Title: RAB2A (Ras-related protein Rab-2A) in Equus caballus

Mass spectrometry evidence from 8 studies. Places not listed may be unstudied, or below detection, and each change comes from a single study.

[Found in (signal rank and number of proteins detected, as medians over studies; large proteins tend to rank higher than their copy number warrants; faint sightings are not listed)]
* sperm: rank 54 of 190 (2 studies, 31 to 76)
* superficial digital flexor tendon: rank 430 of 4600 (1 study)
* common digital extensor tendon: rank 410 of 3800 (1 study)
* deep digital flexor tendon: rank 440 of 3900 (1 study)
* articular cartilage: rank 460 of 3000 (1 study)
* right ventricle: rank 800 of 4600 (1 study)
* myofibroblasts: rank 750 of 3200 (1 study)
* endometrium: rank 680 of 2000 (1 study)
* right atrium: rank 1000 of 3900 (2 studies, 830 to 1300)
* left ventricle: rank 1000 of 3600 (2 studies, 830 to 1200)
* left atrium: rank 1100 of 3800 (2 studies, 830 to 1300)